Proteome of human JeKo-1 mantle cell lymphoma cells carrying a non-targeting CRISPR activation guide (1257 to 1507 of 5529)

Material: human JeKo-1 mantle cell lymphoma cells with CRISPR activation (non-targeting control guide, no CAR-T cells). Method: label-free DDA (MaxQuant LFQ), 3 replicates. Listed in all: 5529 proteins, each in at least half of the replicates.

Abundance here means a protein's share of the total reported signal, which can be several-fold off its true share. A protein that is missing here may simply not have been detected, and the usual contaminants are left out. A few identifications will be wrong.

| rank | gene | description | amount (%) | found in |
| --- | --- | --- | --- | --- |
| 1257 | BAG2 | BAG family molecular chaperone regulator 2 | 0.012 | 3/3 |
| 1258 | GCDH | Glutaryl-CoA dehydrogenase, mitochondrial | 0.012 | 3/3 |
| 1259 | RPIA | Ribose-5-phosphate isomerase | 0.012 | 3/3 |
| 1260 | CYB5B | Cytochrome b5 type B | 0.012 | 3/3 |
| 1261 | GATAD2B | Transcriptional repressor p66-beta | 0.012 | 3/3 |
| 1262 | PWP1 | Periodic tryptophan protein 1 homolog | 0.012 | 3/3 |
| 1263 | DDX41 | Probable ATP-dependent RNA helicase DDX41 | 0.012 | 3/3 |
| 1264 | SUCLG2 | Succinate--CoA ligase [GDP-forming] subunit beta, mitochondrial | 0.012 | 3/3 |
| 1265 | IL16 | Pro-interleukin-16 | 0.012 | 3/3 |
| 1266 | ARHGAP25 | Rho GTPase-activating protein 25 | 0.012 | 3/3 |
| 1267 | TUBB3 | Tubulin beta-3 chain | 0.012 | 3/3 |
| 1268 | RBM15 | RNA-binding protein 15 | 0.012 | 3/3 |
| 1269 | OSGEP | tRNA N6-adenosine threonylcarbamoyltransferase | 0.012 | 3/3 |
| 1270 | PICALM | Phosphatidylinositol-binding clathrin assembly protein | 0.012 | 3/3 |
| 1271 | TOMM34 | Mitochondrial import receptor subunit TOM34 | 0.012 | 3/3 |
| 1272 | SRP54 | Signal recognition particle subunit SRP54 | 0.012 | 3/3 |
| 1273 | CARHSP1 | Calcium-regulated heat-stable protein 1 | 0.012 | 3/3 |
| 1274 | TRIM22 | E3 ubiquitin-protein ligase TRIM22 | 0.012 | 3/3 |
| 1275 | CRYZ | Quinone oxidoreductase | 0.012 | 3/3 |
| 1276 | TRMT112 | Multifunctional methyltransferase subunit TRM112-like protein | 0.012 | 3/3 |
| 1277 | PPP1R12A | Protein phosphatase 1 regulatory subunit 12A | 0.012 | 3/3 |
| 1278 | PFDN6 | Prefoldin subunit 6 | 0.012 | 3/3 |
| 1279 | CLINT1 | Clathrin interactor 1 | 0.012 | 3/3 |
| 1280 | CUL2 | Cullin-2 | 0.012 | 3/3 |
| 1281 | YBX3 | Y-box-binding protein 3 | 0.012 | 3/3 |
| 1282 | LMAN2 | Vesicular integral-membrane protein VIP36 | 0.012 | 3/3 |
| 1283 | IPO11 | Importin-11 | 0.012 | 3/3 |
| 1284 | RRP1 | Ribosomal RNA processing protein 1 homolog A | 0.011 | 3/3 |
| 1285 | PPIF | Peptidyl-prolyl cis-trans isomerase F, mitochondrial | 0.011 | 3/3 |
| 1286 | CDK2 | Cyclin-dependent kinase 2 | 0.011 | 3/3 |
| 1287 | PLRG1 | Pleiotropic regulator 1 | 0.011 | 3/3 |
| 1288 | PML | Protein PML | 0.011 | 3/3 |
| 1289 | CDC73 | Parafibromin | 0.011 | 3/3 |
| 1290 | FAM107B | Protein FAM107B | 0.011 | 3/3 |
| 1291 | IKZF1 | DNA-binding protein Ikaros | 0.011 | 3/3 |
| 1292 | GFM1 | Elongation factor G, mitochondrial | 0.011 | 3/3 |
| 1293 | CHCHD3 | MICOS complex subunit MIC19 | 0.011 | 3/3 |
| 1294 | EVL | Ena/VASP-like protein | 0.011 | 3/3 |
| 1295 | RPL7L1 | Ribosomal protein uL30-like | 0.011 | 3/3 |
| 1296 | DDX20 | Probable ATP-dependent RNA helicase DDX20 | 0.011 | 3/3 |
| 1297 | TEX10 | Testis-expressed protein 10 | 0.011 | 3/3 |
| 1298 | DDX56 | Probable ATP-dependent RNA helicase DDX56 | 0.011 | 3/3 |
| 1299 | TNPO3 | Transportin-3 | 0.011 | 3/3 |
| 1300 | DYNC1I2 | Cytoplasmic dynein 1 intermediate chain 2 | 0.011 | 3/3 |
| 1301 | CDK5 | Cyclin-dependent kinase 5 | 0.011 | 3/3 |
| 1302 | QDPR | Dihydropteridine reductase | 0.011 | 3/3 |
| 1303 | OGA | Protein O-GlcNAcase | 0.011 | 3/3 |
| 1304 | SAAL1 | Protein SAAL1 | 0.011 | 3/3 |
| 1305 | AHCYL1 | S-adenosylhomocysteine hydrolase-like protein 1 | 0.011 | 3/3 |
| 1306 | SDAD1 | Protein SDA1 homolog | 0.011 | 3/3 |
| 1307 | EWSR1 | RNA-binding protein EWS | 0.011 | 3/3 |
| 1308 | TP53BP1 | TP53-binding protein 1 | 0.011 | 3/3 |
| 1309 | TIMM8B | Mitochondrial import inner membrane translocase subunit Tim8 B | 0.011 | 3/3 |
| 1310 | FAF2 | FAS-associated factor 2 | 0.011 | 3/3 |
| 1311 | MGMT | Methylated-DNA--protein-cysteine methyltransferase | 0.011 | 3/3 |
| 1312 | SRRM1 | Serine/arginine repetitive matrix protein 1 | 0.011 | 3/3 |
| 1313 | WDR18 | WD repeat-containing protein 18 | 0.011 | 3/3 |
| 1314 | KPNA1 | Importin subunit alpha-5 | 0.011 | 3/3 |
| 1315 | HELLS | Lymphoid-specific helicase | 0.011 | 3/3 |
| 1316 | ARID1A | AT-rich interactive domain-containing protein 1A | 0.011 | 3/3 |
| 1317 | ALDOC | Fructose-bisphosphate aldolase C | 0.011 | 3/3 |
| 1318 | MTPN | Myotrophin | 0.011 | 3/3 |
| 1319 | STAT2 | Signal transducer and activator of transcription 2 | 0.011 | 3/3 |
| 1320 | FLII | Protein flightless-1 homolog | 0.011 | 3/3 |
| 1321 | NSUN2 | RNA cytosine C(5)-methyltransferase NSUN2 | 0.011 | 3/3 |
| 1322 | GEMIN4 | Gem-associated protein 4 | 0.011 | 3/3 |
| 1323 | TSNAX | Translin-associated protein X | 0.011 | 3/3 |
| 1324 | NIP7 | 60S ribosome subunit biogenesis protein NIP7 homolog | 0.011 | 3/3 |
| 1325 | ENO3 | Beta-enolase | 0.011 | 3/3 |
| 1326 | ESYT1 | Extended synaptotagmin-1 | 0.011 | 3/3 |
| 1327 | UBE2L6 | Ubiquitin/ISG15-conjugating enzyme E2 L6 | 0.011 | 3/3 |
| 1328 | FRG1 | Protein FRG1 | 0.011 | 3/3 |
| 1329 | RPAP3 | RNA polymerase II-associated protein 3 | 0.011 | 3/3 |
| 1330 | H0YC42 | Tumor protein D52 | 0.011 | 3/3 |
| 1331 | POLR2H | DNA-directed RNA polymerases I, II, and III subunit RPABC3 | 0.011 | 3/3 |
| 1332 | MOB1A | MOB kinase activator 1A | 0.011 | 3/3 |
| 1333 | ENO2 | Gamma-enolase | 0.011 | 3/3 |
| 1334 | UQCRFS1/UQCRFS1P1 | Cytochrome b-c1 complex subunit Rieske, mitochondrial | 0.011 | 3/3 |
| 1335 | BTAF1 | TATA-binding protein-associated factor 172 | 0.011 | 3/3 |
| 1336 | SRSF10 | Serine/arginine-rich splicing factor 10 | 0.011 | 3/3 |
| 1337 | PCK2 | Phosphoenolpyruvate carboxykinase [GTP], mitochondrial | 0.011 | 3/3 |
| 1338 | PPME1 | Protein phosphatase methylesterase 1 | 0.011 | 3/3 |
| 1339 | NDUFS3 | NADH dehydrogenase [ubiquinone] iron-sulfur protein 3, mitochondrial | 0.011 | 3/3 |
| 1340 | TSTD1 | Thiosulfate:glutathione sulfurtransferase | 0.011 | 3/3 |
| 1341 | LSS | Lanosterol synthase | 0.011 | 3/3 |
| 1342 | MBNL1 | Muscleblind-like protein 1 | 0.011 | 3/3 |
| 1343 | DDT/DDTL | D-dopachrome decarboxylase | 0.011 | 3/3 |
| 1344 | LYPLA2 | Acyl-protein thioesterase 2 | 0.011 | 3/3 |
| 1345 | RTF1 | RNA polymerase-associated protein RTF1 homolog | 0.011 | 3/3 |
| 1346 | ACTBL2 | Beta-actin-like protein 2 | 0.011 | 2/3 |
| 1347 | THYN1 | Thymocyte nuclear protein 1 | 0.011 | 3/3 |
| 1348 | GRK2 | Beta-adrenergic receptor kinase 1 | 0.011 | 3/3 |
| 1349 | VAV1 | Proto-oncogene vav | 0.011 | 3/3 |
| 1350 | NDUFAF2 | NADH dehydrogenase [ubiquinone] 1 alpha subcomplex assembly factor 2 | 0.011 | 3/3 |
| 1351 | FAM120A | Constitutive coactivator of PPAR-gamma-like protein 1 | 0.011 | 3/3 |
| 1352 | KIF2A | Kinesin-like protein KIF2A | 0.011 | 3/3 |
| 1353 | CLTB | Clathrin light chain B | 0.011 | 3/3 |
| 1354 | ATP5MG | ATP synthase F(0) complex subunit g, mitochondrial | 0.011 | 3/3 |
| 1355 | RAB3GAP1 | Rab3 GTPase-activating protein catalytic subunit | 0.011 | 3/3 |
| 1356 | FIS1 | Mitochondrial fission 1 protein | 0.011 | 3/3 |
| 1357 | PBRM1 | Protein polybromo-1 | 0.01 | 3/3 |
| 1358 | BPNT1 | 3'(2'),5'-bisphosphate nucleotidase 1 | 0.01 | 3/3 |
| 1359 | HDAC2 | Histone deacetylase 2 | 0.01 | 3/3 |
| 1360 | GLS | Glutaminase kidney isoform, mitochondrial | 0.01 | 3/3 |
| 1361 | DDOST | Dolichyl-diphosphooligosaccharide--protein glycosyltransferase 48 kDa subunit | 0.01 | 3/3 |
| 1362 | USP11 | Ubiquitin carboxyl-terminal hydrolase 11 | 0.01 | 3/3 |
| 1363 | BCCIP | BRCA2 and CDKN1A-interacting protein | 0.01 | 3/3 |
| 1364 | TOMM40 | Mitochondrial import receptor subunit TOM40 homolog | 0.01 | 3/3 |
| 1365 | UTP20 | Small subunit processome component 20 homolog | 0.01 | 3/3 |
| 1366 | PPFIBP2 | Liprin-beta-2 | 0.01 | 3/3 |
| 1367 | COPS6 | COP9 signalosome complex subunit 6 | 0.01 | 3/3 |
| 1368 | CLASP2 | CLIP-associating protein 2 | 0.01 | 3/3 |
| 1369 | NDUFB5 | NADH dehydrogenase [ubiquinone] 1 beta subcomplex subunit 5, mitochondrial | 0.01 | 3/3 |
| 1370 | ITPA | Inosine triphosphate pyrophosphatase | 0.01 | 3/3 |
| 1371 | CUTA | Protein CutA | 0.01 | 3/3 |
| 1372 | HAT1 | Histone acetyltransferase type B catalytic subunit | 0.01 | 3/3 |
| 1373 | NUBP2 | Cytosolic Fe-S cluster assembly factor NUBP2 | 0.01 | 3/3 |
| 1374 | SEH1L | Nucleoporin SEH1 | 0.01 | 3/3 |
| 1375 | SKIC8 | Superkiller complex protein 8 | 0.01 | 3/3 |
| 1376 | EXOSC6 | Exosome complex component MTR3 | 0.01 | 3/3 |
| 1377 | APBB1IP | Amyloid beta A4 precursor protein-binding family B member 1-interacting protein | 0.01 | 3/3 |
| 1378 | VAT1 | Synaptic vesicle membrane protein VAT-1 homolog | 0.01 | 3/3 |
| 1379 | ALDH5A1 | Succinate-semialdehyde dehydrogenase, mitochondrial | 0.01 | 3/3 |
| 1380 | UTP14A | U3 small nucleolar RNA-associated protein 14 homolog A | 0.01 | 3/3 |
| 1381 | CPSF1 | Cleavage and polyadenylation specificity factor subunit 1 | 0.01 | 3/3 |
| 1382 | SUMO1 | Small ubiquitin-related modifier 1 | 0.01 | 3/3 |
| 1383 | OXSR1 | Serine/threonine-protein kinase OSR1 | 0.01 | 3/3 |
| 1384 | CASP3 | Caspase-3 | 0.01 | 3/3 |
| 1385 | ABHD14B | Putative protein-lysine deacylase ABHD14B | 0.01 | 3/3 |
| 1386 | BRD4 | Bromodomain-containing protein 4 | 0.01 | 3/3 |
| 1387 | PHF5A | PHD finger-like domain-containing protein 5A | 0.01 | 3/3 |
| 1388 | ZFR | Zinc finger RNA-binding protein | 0.01 | 3/3 |
| 1389 | ENSA | Alpha-endosulfine | 0.01 | 3/3 |
| 1390 | KRR1 | KRR1 small subunit processome component homolog | 0.01 | 3/3 |
| 1391 | STXBP2 | Syntaxin-binding protein 2 | 0.01 | 3/3 |
| 1392 | SMARCE1 | SWI/SNF-related matrix-associated actin-dependent regulator of chromatin subfamily E member 1 | 0.01 | 3/3 |
| 1393 | RBM10 | RNA-binding protein 10 | 0.01 | 3/3 |
| 1394 | REL | Proto-oncogene c-Rel | 0.01 | 3/3 |
| 1395 | TUBG1/TUBG2 | Tubulin gamma-1 chain | 0.01 | 3/3 |
| 1396 | XRCC1 | DNA repair protein XRCC1 | 0.01 | 3/3 |
| 1397 | ZC3H14 | Zinc finger CCCH domain-containing protein 14 | 0.01 | 3/3 |
| 1398 | CWF19L1 | CWF19-like protein 1 | 0.01 | 3/3 |
| 1399 | CNPY2 | Protein canopy homolog 2 | 0.01 | 3/3 |
| 1400 | PPIL3 | Peptidyl-prolyl cis-trans isomerase-like 3 | 0.01 | 3/3 |
| 1401 | MTHFD1L | Monofunctional C1-tetrahydrofolate synthase, mitochondrial | 0.01 | 3/3 |
| 1402 | CTCF | Transcriptional repressor CTCF | 0.01 | 3/3 |
| 1403 | TMEM33 | Transmembrane protein 33 | 0.01 | 3/3 |
| 1404 | PSMF1 | Proteasome inhibitor PI31 subunit | 0.01 | 3/3 |
| 1405 | ADSS2 | Adenylosuccinate synthetase isozyme 2 | 0.01 | 3/3 |
| 1406 | PMPCB | Mitochondrial-processing peptidase subunit beta | 0.01 | 3/3 |
| 1407 | AKR7A2 | Aflatoxin B1 aldehyde reductase member 2 | 0.01 | 3/3 |
| 1408 | ZW10 | Centromere/kinetochore protein zw10 homolog | 0.01 | 3/3 |
| 1409 | NXF1 | Nuclear RNA export factor 1 | 0.01 | 3/3 |
| 1410 | ARFGAP2 | ADP-ribosylation factor GTPase-activating protein 2 | 0.01 | 3/3 |
| 1411 | CYRIB | CYFIP-related Rac1 interactor B | 0.01 | 3/3 |
| 1412 | USP15 | Ubiquitin carboxyl-terminal hydrolase 15 | 0.01 | 3/3 |
| 1413 | NUP50 | Nuclear pore complex protein Nup50 | 0.01 | 3/3 |
| 1414 | WDFY4 | WD repeat- and FYVE domain-containing protein 4 | 0.0099 | 3/3 |
| 1415 | USO1 | General vesicular transport factor p115 | 0.0099 | 3/3 |
| 1416 | UHRF1 | E3 ubiquitin-protein ligase UHRF1 | 0.0099 | 3/3 |
| 1417 | CHERP | Calcium homeostasis endoplasmic reticulum protein | 0.0099 | 3/3 |
| 1418 | ICAM1 | Intercellular adhesion molecule 1 | 0.0099 | 3/3 |
| 1419 | SRPK1 | SRSF protein kinase 1 | 0.0099 | 3/3 |
| 1420 | BMS1 | Ribosome biogenesis protein BMS1 homolog | 0.0099 | 3/3 |
| 1421 | POLR2E | DNA-directed RNA polymerases I, II, and III subunit RPABC1 | 0.0099 | 3/3 |
| 1422 | CUL4A | Cullin-4A | 0.0099 | 3/3 |
| 1423 | THOC3 | THO complex subunit 3 | 0.0099 | 3/3 |
| 1424 | GTPBP1 | GTP-binding protein 1 | 0.0099 | 3/3 |
| 1425 | CRNKL1 | Crooked neck-like protein 1 | 0.0098 | 3/3 |
| 1426 | SRSF5 | Serine/arginine-rich splicing factor 5 | 0.0098 | 3/3 |
| 1427 | BSG | Basigin | 0.0098 | 3/3 |
| 1428 | LMAN1 | Protein ERGIC-53 | 0.0098 | 3/3 |
| 1429 | TBCB | Tubulin-folding cofactor B | 0.0098 | 3/3 |
| 1430 | LYPLA1 | Acyl-protein thioesterase 1 | 0.0097 | 3/3 |
| 1431 | PAFAH1B2 | Platelet-activating factor acetylhydrolase IB subunit alpha2 | 0.0097 | 3/3 |
| 1432 | SNRPB2 | U2 small nuclear ribonucleoprotein B'' | 0.0097 | 3/3 |
| 1433 | PLCG1 | 1-phosphatidylinositol 4,5-bisphosphate phosphodiesterase gamma-1 | 0.0097 | 3/3 |
| 1434 | GALT | Galactose-1-phosphate uridylyltransferase | 0.0097 | 3/3 |
| 1435 | GIMAP8 | GTPase IMAP family member 8 | 0.0097 | 3/3 |
| 1436 | SEC61A1 | Protein transport protein Sec61 subunit alpha isoform 1 | 0.0097 | 3/3 |
| 1437 | RUFY1 | RUN and FYVE domain-containing protein 1 | 0.0096 | 3/3 |
| 1438 | OAT | Ornithine aminotransferase, mitochondrial | 0.0096 | 3/3 |
| 1439 | PPP3CA | Protein phosphatase 3 catalytic subunit alpha | 0.0096 | 3/3 |
| 1440 | S100A11 | Protein S100-A11 | 0.0096 | 3/3 |
| 1441 | SNX6 | Sorting nexin-6 | 0.0096 | 3/3 |
| 1442 | CD79A | B-cell antigen receptor complex-associated protein alpha chain | 0.0096 | 3/3 |
| 1443 | SEC23A | Protein transport protein Sec23A | 0.0096 | 3/3 |
| 1444 | TUBB6 | Tubulin beta-6 chain | 0.0096 | 3/3 |
| 1445 | ACAD9 | Complex I assembly factor ACAD9, mitochondrial | 0.0096 | 3/3 |
| 1446 | RNPEP | Aminopeptidase B | 0.0096 | 3/3 |
| 1447 | GMFB | Glia maturation factor beta | 0.0096 | 3/3 |
| 1448 | TSR1 | Pre-rRNA-processing protein TSR1 homolog | 0.0096 | 3/3 |
| 1449 | NKRF | NF-kappa-B-repressing factor | 0.0095 | 3/3 |
| 1450 | VAMP8 | Vesicle-associated membrane protein 8 | 0.0095 | 3/3 |
| 1451 | GMPPB | Mannose-1-phosphate guanylyltransferase catalytic subunit beta | 0.0095 | 3/3 |
| 1452 | NUP153 | Nuclear pore complex protein Nup153 | 0.0095 | 3/3 |
| 1453 | ATP5F1EP2/ATP5F1E | ATP synthase subunit epsilon-like protein, mitochondrial | 0.0095 | 3/3 |
| 1454 | VPS4A | Vacuolar protein sorting-associated protein 4A | 0.0095 | 3/3 |
| 1455 | NFKB1 | Nuclear factor NF-kappa-B p105 subunit | 0.0095 | 3/3 |
| 1456 | POLD2 | DNA polymerase delta subunit 2 | 0.0095 | 3/3 |
| 1457 | SSR4 | Translocon-associated protein subunit delta | 0.0095 | 3/3 |
| 1458 | TRMT1 | tRNA (guanine(26)-N(2))-dimethyltransferase | 0.0095 | 3/3 |
| 1459 | CMSS1 | Protein CMSS1 | 0.0095 | 3/3 |
| 1460 | NOP9 | Nucleolar protein 9 | 0.0095 | 3/3 |
| 1461 | MCM3AP | Germinal-center associated nuclear protein | 0.0095 | 3/3 |
| 1462 | CHAMP1 | Chromosome alignment-maintaining phosphoprotein 1 | 0.0094 | 3/3 |
| 1463 | GGCT | Gamma-glutamylcyclotransferase | 0.0094 | 3/3 |
| 1464 | PDCD6 | Programmed cell death protein 6 | 0.0094 | 3/3 |
| 1465 | XPO7 | Exportin-7 | 0.0094 | 3/3 |
| 1466 | NUP85 | Nuclear pore complex protein Nup85 | 0.0094 | 3/3 |
| 1467 | NIBAN3 | Protein Niban 3 | 0.0094 | 3/3 |
| 1468 | RBM17 | Splicing factor 45 | 0.0094 | 3/3 |
| 1469 | CD70 | CD70 antigen | 0.0094 | 3/3 |
| 1470 | PFDN2 | Prefoldin subunit 2 | 0.0094 | 3/3 |
| 1471 | MPST | 3-mercaptopyruvate sulfurtransferase | 0.0094 | 3/3 |
| 1472 | AGPS | Alkyldihydroxyacetonephosphate synthase, peroxisomal | 0.0094 | 3/3 |
| 1473 | DHX30 | ATP-dependent RNA helicase DHX30 | 0.0094 | 3/3 |
| 1474 | PPIH | Peptidyl-prolyl cis-trans isomerase H | 0.0094 | 3/3 |
| 1475 | CSTF2T | Cleavage stimulation factor subunit 2 tau variant | 0.0094 | 3/3 |
| 1476 | URB1 | Nucleolar pre-ribosomal-associated protein 1 | 0.0093 | 3/3 |
| 1477 | EP300 | Histone acetyltransferase p300 | 0.0093 | 3/3 |
| 1478 | FTSJ3 | pre-rRNA 2'-O-ribose RNA methyltransferase FTSJ3 | 0.0093 | 3/3 |
| 1479 | DNAJC2 | DnaJ homolog subfamily C member 2 | 0.0093 | 3/3 |
| 1480 | PFDN5 | Prefoldin subunit 5 | 0.0093 | 3/3 |
| 1481 | ACACA | Acetyl-CoA carboxylase 1 | 0.0093 | 3/3 |
| 1482 | PABPC4 | Polyadenylate-binding protein 4 | 0.0093 | 3/3 |
| 1483 | NOMO2/NOMO3 | BOS complex subunit NOMO2 | 0.0093 | 3/3 |
| 1484 | IST1 | IST1 homolog | 0.0092 | 3/3 |
| 1485 | GTF3C1 | General transcription factor 3C polypeptide 1 | 0.0092 | 3/3 |
| 1486 | RPRD1B | Regulation of nuclear pre-mRNA domain-containing protein 1B | 0.0092 | 3/3 |
| 1487 | STK24 | Serine/threonine-protein kinase 24 | 0.0092 | 3/3 |
| 1488 | CKAP4 | Cytoskeleton-associated protein 4 | 0.0092 | 3/3 |
| 1489 | MAPRE2 | Microtubule-associated protein RP/EB family member 2 | 0.0092 | 3/3 |
| 1490 | HIBCH | 3-hydroxyisobutyryl-CoA hydrolase, mitochondrial | 0.0092 | 3/3 |
| 1491 | ELOC | Elongin-C | 0.0092 | 3/3 |
| 1492 | CUL5 | Cullin-5 | 0.0092 | 3/3 |
| 1493 | NTPCR | Cancer-related nucleoside-triphosphatase | 0.0092 | 3/3 |
| 1494 | NUP107 | Nuclear pore complex protein Nup107 | 0.0092 | 3/3 |
| 1495 | IKZF3 | Zinc finger protein Aiolos | 0.0092 | 3/3 |
| 1496 | BID | BH3-interacting domain death agonist | 0.0092 | 3/3 |
| 1497 | OARD1 | ADP-ribose glycohydrolase OARD1 | 0.0092 | 3/3 |
| 1498 | ARRB2 | Beta-arrestin-2 | 0.0092 | 3/3 |
| 1499 | FOXK1 | Forkhead box protein K1 | 0.0092 | 3/3 |
| 1500 | GTF3C4 | General transcription factor 3C polypeptide 4 | 0.0091 | 3/3 |
| 1501 | RIC8A | Chaperone Ric-8A | 0.0091 | 3/3 |
| 1502 | H1-0 | Histone H1.0 | 0.0091 | 3/3 |
| 1503 | OGFR | Opioid growth factor receptor | 0.0091 | 3/3 |
| 1504 | RBM22 | Pre-mRNA-splicing factor RBM22 | 0.0091 | 3/3 |
| 1505 | OCIAD2 | OCIA domain-containing protein 2 | 0.0091 | 3/3 |
| 1506 | PPP1R8 | Nuclear inhibitor of protein phosphatase 1 | 0.0091 | 3/3 |
| 1507 | COPS3 | COP9 signalosome complex subunit 3 | 0.009 | 3/3 |